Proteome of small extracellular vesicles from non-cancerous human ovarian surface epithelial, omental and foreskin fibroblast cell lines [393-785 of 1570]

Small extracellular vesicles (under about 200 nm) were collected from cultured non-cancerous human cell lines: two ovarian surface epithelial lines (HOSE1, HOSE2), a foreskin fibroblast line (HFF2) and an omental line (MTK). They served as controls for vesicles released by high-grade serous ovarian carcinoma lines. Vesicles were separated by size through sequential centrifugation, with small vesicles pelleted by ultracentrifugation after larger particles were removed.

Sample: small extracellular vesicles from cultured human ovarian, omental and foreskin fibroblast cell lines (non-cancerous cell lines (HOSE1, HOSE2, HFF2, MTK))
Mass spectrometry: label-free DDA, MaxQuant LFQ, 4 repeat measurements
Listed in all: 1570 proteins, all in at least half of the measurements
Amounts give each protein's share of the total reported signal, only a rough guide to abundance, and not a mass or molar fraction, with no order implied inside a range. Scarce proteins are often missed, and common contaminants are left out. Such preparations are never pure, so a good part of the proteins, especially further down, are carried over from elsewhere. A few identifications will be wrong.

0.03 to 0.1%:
gene,description,known location
AP2B1,AP-2 complex subunit beta,cell membrane and membrane
BROX,BRO1 domain-containing protein BROX,nucleus
CHMP6,Charged multivesicular body protein 6,endomembrane system and endosome membrane
DDR2,Discoidin domain-containing receptor 2,cell membrane
DNAJC5,DnaJ homolog subfamily C member 5,cytoplasm and cytosol
DPYSL2,Dihydropyrimidinase-related protein 2,cytoplasm and cytosol
F3,Tissue factor,membrane and secreted
G6PD,Glucose-6-phosphate 1-dehydrogenase,cytoplasm and cytosol
GDI1,Rab GDP dissociation inhibitor alpha,cytoplasm and Golgi
GPR176,G-protein coupled receptor 176,cell membrane
IFITM3,Interferon-induced transmembrane protein 3,cell membrane and late endosome membrane
KIRREL1,Kin of IRRE-like protein 1,cell membrane
NID1,Nidogen-1,secreted and extracellular space
PFKP,"ATP-dependent 6-phosphofructokinase, platelet type",cytoplasm
PGD,"6-phosphogluconate dehydrogenase, decarboxylating",cytoplasm
PHGDH,D-3-phosphoglycerate dehydrogenase,
PI4KA,Phosphatidylinositol 4-kinase alpha,cytoplasm and cell membrane
PLSCR1,Phospholipid scramblase 1,cell membrane and nucleus
RAB14,Ras-related protein Rab-14,recycling endosome and early endosome membrane
RAB34,Ras-related protein Rab-34,cytoplasm and Golgi
RHEB,GTP-binding protein Rheb,endomembrane system and lysosome
RPLP0/RPLP0P6,Large ribosomal subunit protein uL10,nucleus and cytoplasm
SLC30A1,Proton-coupled zinc antiporter SLC30A1,cell membrane and basolateral cell membrane
SPPL2A,Signal peptide peptidase-like 2A,late endosome membrane and lysosome
SRGAP2,SLIT-ROBO Rho GTPase-activating protein 2,cell membrane and cell projection
SYPL1,Synaptophysin-like protein 1,cytoplasmic vesicle membrane and melanosome
TAOK1,Serine/threonine-protein kinase TAO1,cytoplasm
TUBB6,Tubulin beta-6 chain,cytoplasm and cytoskeleton
UBA1,Ubiquitin-like modifier-activating enzyme 1,cytoplasm and mitochondrion

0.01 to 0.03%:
symbol,protein,known location
AARS1,"Alanine--tRNA ligase, cytoplasmic",cytoplasm and nucleus
ABCC1,Multidrug resistance-associated protein 1,cell membrane and basolateral cell membrane
ACLY,ATP-citrate synthase,cytoplasm and cytosol
ACTN1,Alpha-actinin-1,cytoplasm and cytoskeleton
ACVR1,Activin receptor type-1,membrane
ADAM17,Disintegrin and metalloproteinase domain-containing protein 17,cell membrane
ADD1,Alpha-adducin,cytoplasm and cytoskeleton
ADH5,Alcohol dehydrogenase class-3,cytoplasm
AGRN,Agrin,secreted and extracellular space
AHCY,Adenosylhomocysteinase,cytoplasm and melanosome
AKAP12,A-kinase anchor protein 12,cytoplasm and cell cortex
AKR1A1,Aldo-keto reductase family 1 member A1,cytoplasm and cytosol
ALDH16A1,Aldehyde dehydrogenase family 16 member A1,
ANTXR1,Anthrax toxin receptor 1,cell membrane and cell projection
ANTXR2,Anthrax toxin receptor 2,cell membrane and endoplasmic reticulum
AP2A1,AP-2 complex subunit alpha-1,cell membrane and membrane
AP2M1,AP-2 complex subunit mu,cell membrane and membrane
ARL8B,ADP-ribosylation factor-like protein 8B,late endosome membrane and lysosome
ARPC1B,Actin-related protein 2/3 complex subunit 1B,cytoplasm and cytoskeleton
ARPC2,Actin-related protein 2/3 complex subunit 2,cytoplasm and cytoskeleton
ARPC3,Actin-related protein 2/3 complex subunit 3,cytoplasm and cytoskeleton
ARPC4,Actin-related protein 2/3 complex subunit 4,cytoplasm and cytoskeleton
ARPC5,Actin-related protein 2/3 complex subunit 5,cytoplasm and cytoskeleton
ARRDC1,Arrestin domain-containing protein 1,cell membrane
ATIC,Bifunctional purine biosynthesis protein ATIC,cytoplasm and cytosol
BANF1,Barrier-to-autointegration factor,nucleus and chromosome
BAX,Apoptosis regulator BAX,mitochondrion and cytoplasm
BTN2A1,Butyrophilin subfamily 2 member A1,membrane
C11orf71,Uncharacterized protein C11orf71,
CALD1,Caldesmon,cytoplasm and cytoskeleton
CALHM5,Calcium homeostasis modulator protein 5,membrane
CALM3/CALM2/CALM1,Calmodulin-3,cytoplasm and cytoskeleton
CAND1,Cullin-associated NEDD8-dissociated protein 1,cytoplasm and nucleus
CAPN2,Calpain-2 catalytic subunit,cytoplasm and cell membrane
CBR1,Carbonyl reductase [NADPH] 1,cytoplasm
CCM2,Cerebral cavernous malformations 2 protein,cytoplasm
CCNY,Cyclin-Y,cell membrane and nucleus
CCT2,T-complex protein 1 subunit beta,cytoplasm
CCT3,T-complex protein 1 subunit gamma,cytoplasm
CCT4,T-complex protein 1 subunit delta,cytoplasm and melanosome
CCT5,T-complex protein 1 subunit epsilon,cytoplasm and cytoskeleton
CCT6A,T-complex protein 1 subunit zeta,cytoplasm
CCT7,T-complex protein 1 subunit eta,cytoplasm
CCT8,T-complex protein 1 subunit theta,cytoplasm and cytoskeleton
CD274,Programmed cell death 1 ligand 1,cell membrane and early endosome membrane
CD58,Lymphocyte function-associated antigen 3,cell membrane
CD99L2,CD99 antigen-like protein 2,cell membrane and cell junction
CDC37,Hsp90 co-chaperone Cdc37,cytoplasm
CDKN2A,Cyclin-dependent kinase inhibitor 2A,cytoplasm and nucleus
CEMIP2,Cell surface hyaluronidase CEMIP2,cell membrane
CHMP1A,Charged multivesicular body protein 1a,cytoplasm and endosome membrane
CHMP5,Charged multivesicular body protein 5,cytoplasm and cytosol
CLMP,CXADR-like membrane protein,cell junction and tight junction
CLTA,Clathrin light chain A,cytoplasmic vesicle membrane and membrane
CNN2,Calponin-2,
CNRIP1,CB1 cannabinoid receptor-interacting protein 1,
COL12A1,Collagen alpha-1(XII) chain,secreted and extracellular space
COL18A1,Collagen alpha-1(XVIII) chain,secreted and extracellular space
COL1A2,Collagen alpha-2(I) chain,secreted and extracellular space
COL4A2,Collagen alpha-2(IV) chain,secreted and extracellular space
CORO1C,Coronin-1C,cell membrane and cell projection
CPNE1,Copine-1,nucleus and cytoplasm
CPNE2,Copine-2,cytoplasm and nucleus
CPPED1,Serine/threonine-protein phosphatase CPPED1,cytoplasm
CRYZ,Quinone oxidoreductase,cytoplasm
CTPS1,CTP synthase 1,cytoplasm and cytosol
CUTA,Protein CutA,
CYRIB,CYFIP-related Rac1 interactor B,membrane and mitochondrion
DAB2,Disabled homolog 2,cytoplasm and cytoplasmic vesicle
DAG1,Dystroglycan 1,secreted and extracellular space
DARS1,"Aspartate--tRNA ligase, cytoplasmic",cytoplasm and cytosol
DCBLD2,"Discoidin, CUB and LCCL domain-containing protein 2",membrane
DCUN1D3,DCN1-like protein 3,cell membrane and cytoplasm
DDAH2,Putative hydrolase DDAH2,cytoplasm and mitochondrion
DERA,Deoxyribose-phosphate aldolase,cytoplasm and cytoplasmic granule
DNAJA1,DnaJ homolog subfamily A member 1,membrane and cytoplasm
DNAJA2,DnaJ homolog subfamily A member 2,membrane
DOCK10,Dedicator of cytokinesis protein 10,nucleus and cytoplasm
DPYSL3,Dihydropyrimidinase-related protein 3,cytoplasm and cell projection
DYNC1I2,Cytoplasmic dynein 1 intermediate chain 2,cytoplasm and cytoskeleton
EEF1G,Elongation factor 1-gamma,
EFEMP1,EGF-containing fibulin-like extracellular matrix protein 1,secreted and extracellular space
EFNB1,Ephrin-B1,cell membrane and membrane raft
EFR3A,Protein EFR3 homolog A,cell membrane and cytoplasm
EHD3,EH domain-containing protein 3,recycling endosome membrane and cell membrane
EIF2S2,Eukaryotic translation initiation factor 2 subunit 2,cytoplasm and cytosol
EIF6,Eukaryotic translation initiation factor 6,cytoplasm and nucleus
ENAH,Protein enabled homolog,cytoplasm and cytoskeleton
ENPP1,Ectonucleotide pyrophosphatase/phosphodiesterase family member 1,cell membrane and basolateral cell membrane
EPHB4,Ephrin type-B receptor 4,cell membrane
ERBIN,Erbin,cell junction and hemidesmosome
ESD,S-formylglutathione hydrolase,cytoplasm and cytoplasmic vesicle
F2R,Proteinase-activated receptor 1,cell membrane
F2RL1,Proteinase-activated receptor 2,cell membrane
FAT4,Protocadherin Fat 4,membrane
FDPS,Farnesyl pyrophosphate synthase,cytoplasm
FHL2,Four and a half LIM domains protein 2,cytoplasm and nucleus
FLNC,Filamin-C,cytoplasm and membrane
FLOT1,Flotillin-1,cell membrane and endosome
FRMD6,FERM domain-containing protein 6,cytoplasm and cell membrane
FRMD8,FERM domain-containing protein 8,cytoplasm and cytosol
FYN,Tyrosine-protein kinase Fyn,cytoplasm and nucleus
FZD2,Frizzled-2,membrane and cell membrane
GARS1,Glycine--tRNA ligase,cytoplasm and cell projection
GBE1,"1,4-alpha-glucan-branching enzyme",
GBP1,Guanylate-binding protein 1,cytoplasmic vesicle membrane and Golgi
GLG1,Golgi apparatus protein 1,Golgi and cytoplasm
GLO1,Lactoylglutathione lyase,
GOT1,"Aspartate aminotransferase, cytoplasmic",cytoplasm
GPRC5A,Retinoic acid-induced protein 3,cell membrane and cytoplasmic vesicle membrane
GPRIN1,G protein-regulated inducer of neurite outgrowth 1,cell membrane and cell projection
GSN,Gelsolin,cytoplasm and cytoskeleton
GSTM3,Glutathione S-transferase Mu 3,cytoplasm
H1-0,Histone H1.0,nucleus and chromosome
H1-3,Histone H1.3,nucleus and chromosome
HAS2,Hyaluronan synthase 2,cell membrane and endoplasmic reticulum
HEBP1,Heme-binding protein 1,cytoplasm
HEG1,Protein HEG homolog 1,cell membrane and cell junction
HGS,Hepatocyte growth factor-regulated tyrosine kinase substrate,cytoplasm and early endosome membrane
HINT1,Adenosine 5'-monophosphoramidase HINT1,cytoplasm and nucleus
HNRNPK,Heterogeneous nuclear ribonucleoprotein K,cytoplasm and nucleus
HSP90AB2P,Putative heat shock protein HSP 90-beta 2,cytoplasm
HSPA4,Heat shock 70 kDa protein 4,cytoplasm
HSPG2,Basement membrane-specific heparan sulfate proteoglycan core protein,secreted and extracellular space
HSPH1,Heat shock protein 105 kDa,cytoplasm
HYCC1,Hyccin,cytoplasm and cytosol
IDH1,Isocitrate dehydrogenase [NADP] cytoplasmic,cytoplasm and cytosol
IGF2R,Cation-independent mannose-6-phosphate receptor,Golgi and endosome membrane
IL1RAP,Interleukin-1 receptor accessory protein,cell membrane and secreted
IQGAP1,Ras GTPase-activating-like protein IQGAP1,cell membrane and nucleus
ITM2B,Integral membrane protein 2B,Golgi and cell membrane
JAK1,Tyrosine-protein kinase JAK1,endomembrane system
JAM3,Junctional adhesion molecule C,cell membrane and cell junction
KPNA4,Importin subunit alpha-3,cytoplasm and nucleus
KPNB1,Importin subunit beta-1,cytoplasm and nucleus
KRIT1,Krev interaction trapped protein 1,cytoplasm and cytoskeleton
LAMA4,Laminin subunit alpha-4,secreted and extracellular space
LAMB1,Laminin subunit beta-1,secreted and extracellular space
LAMC1,Laminin subunit gamma-1,secreted and extracellular space
LANCL1,Glutathione S-transferase LANCL1,cytoplasm and cell membrane
LGALS3,Galectin-3,cytoplasm and nucleus
LOXL2,Lysyl oxidase homolog 2,secreted and extracellular space
LPAR1,Lysophosphatidic acid receptor 1,cell surface and cell membrane
LRP1,Prolow-density lipoprotein receptor-related protein 1,cell membrane and membrane
LRRC15,Leucine-rich repeat-containing protein 15,cell membrane
LRRC57,Leucine-rich repeat-containing protein 57,membrane
M6PR,Cation-dependent mannose-6-phosphate receptor,lysosome
MACROH2A1,Core histone macro-H2A.1,nucleus and chromosome
MAPK1,Mitogen-activated protein kinase 1,cytoplasm and cytoskeleton
MARCKSL1,MARCKS-related protein,cytoplasm and cytoskeleton
MAT2A,S-adenosylmethionine synthase isoform type-2,
MEAK7,MTOR-associated protein MEAK7,membrane and cytoplasm
MGLL,Monoglyceride lipase,cytoplasm and cytosol
MINK1,Misshapen-like kinase 1,cytoplasm and postsynaptic density
MITD1,MIT domain-containing protein 1,late endosome membrane and midbody
MOXD1,DBH-like monooxygenase protein 1,endoplasmic reticulum
MYCT1,Myc target protein 1,nucleus
MYH9,Myosin-9,cytoplasm and cytoskeleton
MYL12B,Myosin regulatory light chain 12B,
MYO1B,Unconventional myosin-Ib,
NAMPT,Nicotinamide phosphoribosyltransferase,nucleus and cytoplasm
NAP1L1,Nucleosome assembly protein 1-like 1,nucleus and melanosome
NAPA,Alpha-soluble NSF attachment protein,cell membrane
NAPG,Gamma-soluble NSF attachment protein,membrane and Golgi
NARS1,"Asparagine--tRNA ligase, cytoplasmic",cytoplasm
NCS1,Neuronal calcium sensor 1,Golgi and postsynaptic density
NDRG1,Protein NDRG1,cytoplasm and cytosol
NECTIN3,Nectin-3,cell membrane and postsynaptic cell membrane
NEDD4,E3 ubiquitin-protein ligase NEDD4,cytoplasm and nucleus
NID2,Nidogen-2,secreted and extracellular space
NOTCH2,Neurogenic locus notch homolog protein 2,cell membrane and nucleus
NRP2,Neuropilin-2,membrane and secreted
NUCB1,Nucleobindin-1,Golgi and cytoplasm
NUMB,Protein numb homolog,cell membrane and endosome membrane
NUTF2,Nuclear transport factor 2,cytoplasm and cytosol
OCC1,Overexpressed in colon carcinoma 1 protein,
OSTF1,Osteoclast-stimulating factor 1,cytoplasm
OXSR1,Serine/threonine-protein kinase OSR1,cytoplasm
PABPC1,Polyadenylate-binding protein 1,cytoplasm and stress granule
PACSIN2,Protein kinase C and casein kinase substrate in neurons protein 2,cytoplasm and cytoskeleton
PACSIN3,Protein kinase C and casein kinase substrate in neurons protein 3,cytoplasm and cell membrane
PAFAH1B2,Platelet-activating factor acetylhydrolase IB subunit alpha2,cytoplasm
PALS2,Protein PALS2,membrane
PANX1,Pannexin-1,cell membrane and endoplasmic reticulum
PARP4,Protein mono-ADP-ribosyltransferase PARP4,cytoplasm and nucleus
PCBP2,Poly(rC)-binding protein 2,nucleus and cytoplasm
PCDH1,Protocadherin-1,cell junction and cell membrane
PCDHGC3,Protocadherin gamma-C3,cell membrane
PCNA,Proliferating cell nuclear antigen,nucleus
PDLIM5,PDZ and LIM domain protein 5,postsynaptic density and presynapse
PEF1,Peflin,cytoplasm and endoplasmic reticulum
PEPD,Xaa-Pro dipeptidase,
PFKL,"ATP-dependent 6-phosphofructokinase, liver type",cytoplasm
PFN2,Profilin-2,cytoplasm and cytoskeleton
PGLS,6-phosphogluconolactonase,cytoplasm
PHLDA3,Pleckstrin homology-like domain family A member 3,cytoplasm and membrane
PIP5K1A,Phosphatidylinositol 4-phosphate 5-kinase type-1 alpha,cell membrane and cytoplasm
PITPNB,Phosphatidylinositol transfer protein beta isoform,Golgi and endoplasmic reticulum
PLCB3,"1-phosphatidylinositol 4,5-bisphosphate phosphodiesterase beta-3",cytoplasm and membrane
PLEKHO2,Pleckstrin homology domain-containing family O member 2,
PLIN3,Perilipin-3,lipid droplet and endosome membrane
PLS3,Plastin-3,cytoplasm
PNP,Purine nucleoside phosphorylase,cytoplasm
PPFIBP1,Liprin-beta-1,cytoplasm and cell cortex
PPP1CA,Serine/threonine-protein phosphatase PP1-alpha catalytic subunit,cytoplasm and nucleus
PPP2CA,Serine/threonine-protein phosphatase 2A catalytic subunit alpha isoform,cytoplasm and nucleus
PPP2R1A,Serine/threonine-protein phosphatase 2A 65 kDa regulatory subunit A alpha isoform,cytoplasm and nucleus
PPP3CA,Protein phosphatase 3 catalytic subunit alpha,cytoplasm and cell membrane
PRDX2,Peroxiredoxin-2,cytoplasm
PRDX5,"Peroxiredoxin-5, mitochondrial",mitochondrion and cytoplasm
PREP,Prolyl endopeptidase,cytoplasm
PROCR,Endothelial protein C receptor,membrane
PSAT1,Phosphoserine aminotransferase,
PSEN1,Presenilin-1,endoplasmic reticulum and Golgi
PSMA1,Proteasome subunit alpha type-1,cytoplasm and nucleus
PSMA3,Proteasome subunit alpha type-3,cytoplasm and nucleus
PSMA5,Proteasome subunit alpha type-5,cytoplasm and nucleus
PSMA6,Proteasome subunit alpha type-6,cytoplasm and nucleus
PSMA7,Proteasome subunit alpha type-7,cytoplasm and nucleus
PSMB1,Proteasome subunit beta type-1,cytoplasm and nucleus
PSMB6,Proteasome subunit beta type-6,cytoplasm and nucleus
PSMD2,26S proteasome non-ATPase regulatory subunit 2,
PSME1,Proteasome activator complex subunit 1,
PTGES3,Prostaglandin E synthase 3,cytoplasm
PTP4A2,Protein tyrosine phosphatase type IVA 2,cell membrane and early endosome
PTPRA,Receptor-type tyrosine-protein phosphatase alpha,cell membrane and cell junction
PTPRG,Receptor-type tyrosine-protein phosphatase gamma,membrane
PXDN,Peroxidasin homolog,secreted and extracellular space
RAB21,Ras-related protein Rab-21,endoplasmic reticulum and Golgi
RAB22A,Ras-related protein Rab-22A,endosome membrane and cell membrane
RAB32,Ras-related protein Rab-32,mitochondrion and cytoplasmic vesicle
RAB3B,Ras-related protein Rab-3B,cell membrane and Golgi
RAB5A,Ras-related protein Rab-5A,cell membrane and early endosome membrane
RAB8B,Ras-related protein Rab-8B,cell membrane and cytoplasmic vesicle
RACK1,Small ribosomal subunit protein RACK1,cell membrane and cytoplasm
RASA2,Ras GTPase-activating protein 2,cytoplasm and perinuclear region
RASA3,Ras GTPase-activating protein 3,cell membrane
RDX,Radixin,cell membrane and cytoplasm
RELL1,RELT-like protein 1,cell membrane
RHBDF1,Inactive rhomboid protein 1,endoplasmic reticulum and Golgi
RHBDF2,Inactive rhomboid protein 2,endoplasmic reticulum and cell membrane
RHOB,Rho-related GTP-binding protein RhoB,late endosome membrane and cell membrane
RND3,Rho-related GTP-binding protein RhoE,Golgi
RNH1,Ribonuclease inhibitor,cytoplasm and nucleus
RP2,Protein XRP2,cell membrane and cell projection
RPL10A,Large ribosomal subunit protein uL1,cytoplasm
RPL11,Large ribosomal subunit protein uL5,nucleus and nucleolus
RPL12,Large ribosomal subunit protein uL11,cytoplasm
RPL23,Large ribosomal subunit protein uL14,cytoplasm
RPL27A,Large ribosomal subunit protein uL15,cytoplasm
RPLP1,Large ribosomal subunit protein P1,
RPLP2,Large ribosomal subunit protein P2,
RPS11,Small ribosomal subunit protein uS17,cytoplasm and nucleus
RPS12,Small ribosomal subunit protein eS12,cytoplasm and nucleus
RPS13,Small ribosomal subunit protein uS15,cytoplasm and nucleus
RPS18,Small ribosomal subunit protein uS13,cytoplasm
RPS2,Small ribosomal subunit protein uS5,cytoplasm and nucleus
RPS20,Small ribosomal subunit protein uS10,cytoplasm
RPS3,Small ribosomal subunit protein uS3,cytoplasm and nucleus
RPS3A,Small ribosomal subunit protein eS1,cytoplasm and nucleus
RPS4X,"Small ribosomal subunit protein eS4, X isoform",cytoplasm and nucleus
RPS6,Small ribosomal subunit protein eS6,cytoplasm and nucleus
RPS9,Small ribosomal subunit protein uS4,cytoplasm and nucleus
RPSA/RPSA2,Small ribosomal subunit protein uS2,cell membrane and cytoplasm
SCAMP3,Secretory carrier-associated membrane protein 3,membrane
SCRN1,Secernin-1,cytoplasm
SDC1,Syndecan-1,membrane and secreted
SDC2,Syndecan-2,membrane
SDC4,Syndecan-4,membrane and secreted
SEC13,Protein SEC13 homolog,cytoplasmic vesicle and copii-coated vesicle membrane
SEPTIN2,Septin-2,cytoplasm and cytoskeleton
SEPTIN7,Septin-7,cytoplasm and chromosome
SERINC1,Serine incorporator 1,endoplasmic reticulum
SERINC3,Serine incorporator 3,cell membrane and Golgi
SERINC5,Serine incorporator 5,cell membrane and cytoplasm
SERPINB2,Plasminogen activator inhibitor 2,cytoplasm and secreted
SERPINB6,Serpin B6,cytoplasm
SERPINE1,Plasminogen activator inhibitor 1,secreted
SH3BP4,SH3 domain-binding protein 4,membrane and clathrin-coated pit
SH3GL1,Endophilin-A2,cytoplasm and early endosome membrane
SHC1,SHC-transforming protein 1,cytoplasm and cell junction
SHISA4,Protein shisa-4,membrane
SIRPA,Tyrosine-protein phosphatase non-receptor type substrate 1,membrane
SKP1,S-phase kinase-associated protein 1,
SLC16A2,Monocarboxylate transporter 8,cell membrane and apical cell membrane
SLC16A7,Monocarboxylate transporter 2,cell membrane and basolateral cell membrane
SLC1A3,Excitatory amino acid transporter 1,cell membrane
SLC26A2,Sulfate transporter,cell membrane and apical cell membrane
SLC29A1,Equilibrative nucleoside transporter 1,basolateral cell membrane and apical cell membrane
SLC2A3/SLC2A14,"Solute carrier family 2, facilitated glucose transporter member 3",cell membrane and perikaryon
SLC39A10,Zinc transporter ZIP10,cell membrane and apical cell membrane
SLC39A6,Zinc transporter ZIP6,cell membrane and cell projection
SLC43A3,Equilibrative nucleobase transporter 1,basolateral cell membrane
SLC4A7,Sodium bicarbonate cotransporter 3,basolateral cell membrane and apical cell membrane
SLC6A8,Sodium- and chloride-dependent creatine transporter 1,cell membrane and apical cell membrane
SLC6A9,Sodium- and chloride-dependent glycine transporter 1,cell membrane
SLC7A2,Cationic amino acid transporter 2,cell membrane
SLC9A1,Sodium/hydrogen exchanger 1,cell membrane and basolateral cell membrane
SND1,Staphylococcal nuclease domain-containing protein 1,cytoplasm and nucleus
SNX9,Sorting nexin-9,cytoplasmic vesicle membrane and cell membrane
SRC,Proto-oncogene tyrosine-protein kinase Src,cell membrane and mitochondrion
SRI,Sorcin,cytoplasm and sarcoplasmic reticulum membrane
SRSF2,Serine/arginine-rich splicing factor 2,nucleus and nucleoplasm
ST13/ST13P4/ST13P5,Hsc70-interacting protein,cytoplasm
STAM,Signal transducing adapter molecule 1,cytoplasm and early endosome membrane
STC1,Stanniocalcin-1,secreted
STIP1,Stress-induced-phosphoprotein 1,cytoplasm and nucleus
STK24,Serine/threonine-protein kinase 24,cytoplasm and nucleus
STX12,Syntaxin-12,endosome membrane and Golgi
STX7,Syntaxin-7,early endosome membrane
STXBP1,Syntaxin-binding protein 1,cytoplasm and cytosol
TARS1,"Threonine--tRNA ligase 1, cytoplasmic",cytoplasm
TBC1D10B,TBC1 domain family member 10B,cytoplasm and cell membrane
TCP1,T-complex protein 1 subunit alpha,cytoplasm and cytosol
TENM4,Teneurin-4,cell membrane and cell projection
TGFB1I1,Transforming growth factor beta-1-induced transcript 1 protein,cell junction and focal adhesion
TM9SF2,Transmembrane 9 superfamily member 2,endosome membrane and Golgi
TMEM47,Transmembrane protein 47,membrane and cell junction
TMEM51,Transmembrane protein 51,membrane
TMSB4X,Thymosin beta-4,cytoplasm and cytoskeleton
TNFRSF12A,Tumor necrosis factor receptor superfamily member 12A,membrane
TNS1,Tensin-1,cell surface and cell junction
TNS2,Tensin-2,cell junction and focal adhesion
TOLLIP,Toll-interacting protein,cytoplasm and endosome
TOM1,Target of Myb1 membrane trafficking protein,cytoplasm and endosome membrane
TRIO,Triple functional domain protein,cytoplasm and cell projection
TSPAN5,Tetraspanin-5,cell membrane
TUBA1A/TUBA3D/TUBA3C/…,Tubulin alpha-1A chain,cytoplasm and cytoskeleton
TUBA1C,Tubulin alpha-1C chain,cytoplasm and cytoskeleton
TWF2,Twinfilin-2,cytoplasm and cytoskeleton
TXNDC17,Thioredoxin domain-containing protein 17,cytoplasm
UBE2D3/UBE2D2,Ubiquitin-conjugating enzyme E2 D3,cell membrane and endosome membrane
UBE2L3/UBE2L5,Ubiquitin-conjugating enzyme E2 L3,nucleus and cytoplasm
UBE2M,NEDD8-conjugating enzyme Ubc12,
UBTD1,Ubiquitin domain-containing protein 1,
UGP2,UTP--glucose-1-phosphate uridylyltransferase,cytoplasm
USP5,Ubiquitin carboxyl-terminal hydrolase 5,cytoplasm and stress granule
VAMP5,Vesicle-associated membrane protein 5,cell membrane and endomembrane system
VASP,Vasodilator-stimulated phosphoprotein,cytoplasm and cytoskeleton
VCP,Transitional endoplasmic reticulum ATPase,cytoplasm and cytosol
VPS4B,Vacuolar protein sorting-associated protein 4B,late endosome membrane
VTA1,Vacuolar protein sorting-associated protein VTA1 homolog,cytoplasm and endosome membrane
WARS1,"Tryptophan--tRNA ligase, cytoplasmic",cytoplasm
WASF2,Actin-binding protein WASF2,cytoplasm and cytoskeleton
WLS,Protein wntless homolog,Golgi and cytoplasmic vesicle membrane
WNT5A,Protein Wnt-5a,secreted and extracellular space
YARS1,"Tyrosine--tRNA ligase, cytoplasmic",cytoplasm and nucleus
YKT6,Synaptobrevin homolog YKT6,cytoplasm and cytosol
ZC3HAV1,Zinc finger CCCH-type antiviral protein 1,cytoplasm and nucleus
ZYX,Zyxin,cytoplasm and cytoskeleton

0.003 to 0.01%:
gene,protein,known location
ARL3,ADP-ribosylation factor-like protein 3,Golgi and cytoplasm
BCAM,Basal cell adhesion molecule,cell membrane
BGN,Biglycan,secreted and extracellular space
CTSB,Cathepsin B,lysosome and melanosome
DIP2A,Disco-interacting protein 2 homolog A,cell membrane and mitochondrion
EIF2S3/EIF2S3B,Eukaryotic translation initiation factor 2 subunit 3,cytoplasm and cytosol
GJC1,Gap junction gamma-1 protein,cell membrane and cell junction
HPRT1,Hypoxanthine-guanine phosphoribosyltransferase,cytoplasm
IPO5,Importin-5,cytoplasm and nucleus
OTUB1,Ubiquitin thioesterase OTUB1,cytoplasm
PAK2,Serine/threonine-protein kinase PAK 2,cytoplasm and nucleus
PLD1,Phospholipase D1,cytoplasm and perinuclear region
PPA1,Inorganic pyrophosphatase,cytoplasm
PSMA2,Proteasome subunit alpha type-2,cytoplasm and nucleus